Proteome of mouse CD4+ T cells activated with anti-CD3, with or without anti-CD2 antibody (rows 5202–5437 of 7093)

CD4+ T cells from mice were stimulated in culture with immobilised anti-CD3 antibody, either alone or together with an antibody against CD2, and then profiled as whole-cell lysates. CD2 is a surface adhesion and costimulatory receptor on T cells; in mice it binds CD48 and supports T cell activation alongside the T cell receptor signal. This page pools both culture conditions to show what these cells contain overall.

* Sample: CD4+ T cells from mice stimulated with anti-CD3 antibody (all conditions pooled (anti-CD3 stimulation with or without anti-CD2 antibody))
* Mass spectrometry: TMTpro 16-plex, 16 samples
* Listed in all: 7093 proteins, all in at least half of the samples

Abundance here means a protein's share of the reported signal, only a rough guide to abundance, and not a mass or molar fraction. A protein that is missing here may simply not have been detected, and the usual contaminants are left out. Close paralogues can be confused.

Sqle: 19 ppm; Ift140: 19 ppm; Mrps14: 19 ppm; Agap3: 19 ppm; Rnf121: 19 ppm; Arel1: 19 ppm; Relch: 19 ppm; Atxn7l3b: 19 ppm; Epc1: 19 ppm; Susd2: 19 ppm; Ccnk: 19 ppm; Dag1: 19 ppm; Col18a1: 19 ppm; Ankrd48: 19 ppm; Paxx: 19 ppm; Bud23: 19 ppm; Gmeb2: 19 ppm; Ptar1: 19 ppm; Pask: 19 ppm; Il4r: 19 ppm; Cdc26: 19 ppm.
Cbll1: 19 ppm; Arih2: 19 ppm; Kifbp: 19 ppm; Fastkd5: 19 ppm; Rbks: 19 ppm; Cmc4: 19 ppm; Acot8: 19 ppm; Zdhhc5: 19 ppm; Kmt2c: 19 ppm; Selplg: 19 ppm; Mettl23: 19 ppm; Rrad: 19 ppm; Tomm6: 19 ppm; Wrap53: 19 ppm; Fbxl17: 18 ppm; Hsf1: 18 ppm; Peli1: 18 ppm; Polg2: 18 ppm; Zhx1: 18 ppm; Zbtb40: 18 ppm; Fahd2a: 18 ppm.
Sin3b: 18 ppm; Spdl1: 18 ppm; Fbxo6: 18 ppm; Alkbh3: 18 ppm; Ppp2cb: 18 ppm; Ube2q2: 18 ppm; Dph2: 18 ppm; Ext2: 18 ppm; Samsn1: 18 ppm; Rcn3: 18 ppm; Naaa: 18 ppm; Odr4: 18 ppm; Adnp2: 18 ppm; Mea1: 18 ppm; Snapc1: 18 ppm; Crip2: 18 ppm; Spg11: 18 ppm; Kbtbd2: 18 ppm; Rab39a: 18 ppm; Aqp1: 18 ppm; Prune1: 18 ppm.
Neil1: 18 ppm; Trpm1: 18 ppm; Znf131: 18 ppm; Hspg2: 18 ppm; Bloc1s5: 18 ppm; Stard4: 18 ppm; Rnaset2b/Rnaset2a: 18 ppm; Fars2: 18 ppm; Casp9: 18 ppm; Ssbp3: 18 ppm; Haus1: 18 ppm; Rab33b: 18 ppm; Flywch1: 18 ppm; Tfe3: 18 ppm; Rabif: 18 ppm; Cdk2ap2: 18 ppm; Sinhcaf: 18 ppm; Nlrc3: 18 ppm; Pik3c2a: 18 ppm; Sdccag8: 18 ppm; Tprkb: 18 ppm.
Syap1: 18 ppm; Fcer1g: 18 ppm; H2bc21: 18 ppm; Usp30: 18 ppm; Hikeshi: 18 ppm; St3gal1: 18 ppm; Glipr1: 18 ppm; Nfxl1: 18 ppm; Cep170: 18 ppm; Rfk: 18 ppm; Sgf29: 18 ppm; Taf7: 18 ppm; Borcs5: 17 ppm; Bcl7c: 17 ppm; Fbxo3: 17 ppm; Slc25a40: 17 ppm; Mlst8: 17 ppm; Eif4e2: 17 ppm; Slc2a1: 17 ppm; Dennd1a: 17 ppm; Elp6: 17 ppm.
Slain1: 17 ppm; Smim8: 17 ppm; Ccdc91: 17 ppm; Pnpla2: 17 ppm; Saysd1: 17 ppm; Ndrg2: 17 ppm; Dusp23: 17 ppm; Acd: 17 ppm; Cct6b: 17 ppm; Paxip1: 17 ppm; Ikzf2: 17 ppm; Mitd1: 17 ppm; Bmp2k: 17 ppm; Dcp1b: 17 ppm; Kcmf1: 17 ppm; Inpp5k: 17 ppm; Traf3ip2: 17 ppm; Katna1: 17 ppm; B3galt4: 17 ppm; Klc3: 17 ppm; Cib1: 17 ppm.
Tex2: 17 ppm; Pof1b: 17 ppm; Tsr3: 17 ppm; Apoo: 17 ppm; Zfp825: 17 ppm; Zbtb1: 17 ppm; Ap4e1: 17 ppm; Lgals8: 17 ppm; Tbc1d9b: 17 ppm; Pomp: 17 ppm; Ier3ip1: 17 ppm; Trim59: 17 ppm; Cnnm3: 17 ppm; Ring1: 17 ppm; Fam3a: 17 ppm; Prkci: 17 ppm; Phkb: 17 ppm; Tatdn1: 17 ppm; Ap2s1: 17 ppm; Tspo: 17 ppm; Ormdl1: 17 ppm.
Plekha5: 17 ppm; Hemk2: 17 ppm; Bloc1s3: 17 ppm; Dctpp1: 17 ppm; Rsad1: 17 ppm; Ear6: 17 ppm; Uvssa: 17 ppm; Scaper: 17 ppm; Polrmt: 17 ppm; Med13: 17 ppm; Clec10a: 17 ppm; Cic: 17 ppm; Sh3pxd2a: 17 ppm; Dus1l: 16 ppm; Tonsl: 16 ppm; Decr2: 16 ppm; Dennd4a: 16 ppm; Bloc1s4: 16 ppm; Zc3h10: 16 ppm; Zer1: 16 ppm; Senp6: 16 ppm.
Adat2: 16 ppm; Eef2k: 16 ppm; Taf6l: 16 ppm; Itfg2: 16 ppm; Cyhr1: 16 ppm; Tnip2: 16 ppm; Zmym3: 16 ppm; Col1a2: 16 ppm; Vps41: 16 ppm; Fbxo4: 16 ppm; Mocs1: 16 ppm; Mrps25: 16 ppm; Dipk1a: 16 ppm; Gnptab: 16 ppm; Tmem120a: 16 ppm; Arhgap12: 16 ppm; Gramd2b: 16 ppm; Map3k3: 16 ppm; Bsdc1: 16 ppm; Tnfrsf9: 16 ppm; Gpat4: 16 ppm.
Sfi1/Drc7: 16 ppm; Q5XFZ0 (UPF0711 protein C18orf21 homolog): 16 ppm; Epc2: 16 ppm; Chid1: 16 ppm; Tbc1d22b: 16 ppm; Zng1: 16 ppm; Slc14a1: 16 ppm; Pank4: 16 ppm; Osbpl2: 16 ppm; Vcf1: 16 ppm; Dgke: 16 ppm; Col3a1: 16 ppm; Atp2b4: 16 ppm; Slc12a6: 16 ppm; Elmod2: 16 ppm; Adss1: 16 ppm; Grm1: 16 ppm; Med22: 16 ppm; Tbxas1: 16 ppm; Oma1: 16 ppm; Arhgap11a: 16 ppm.
Gdpgp1: 16 ppm; Dus2: 16 ppm; Bbc3: 16 ppm; Tarbp1: 16 ppm; Slc26a2: 16 ppm; Asb3: 16 ppm; Shkbp1: 16 ppm; Top3a: 16 ppm; Hspa2: 16 ppm; Mrpl27: 16 ppm; Chchd6: 16 ppm; Rmi2: 16 ppm; Sort1: 16 ppm; Cyth3: 16 ppm; Kif3a: 16 ppm; Tmco1: 16 ppm; Thap1: 16 ppm; Tgm2: 16 ppm; Mblac2: 16 ppm; Med31: 16 ppm; Prkx: 16 ppm.
C1galt1: 16 ppm; Tha1: 16 ppm; Lsm1: 16 ppm; Btla: 16 ppm; Rras: 16 ppm.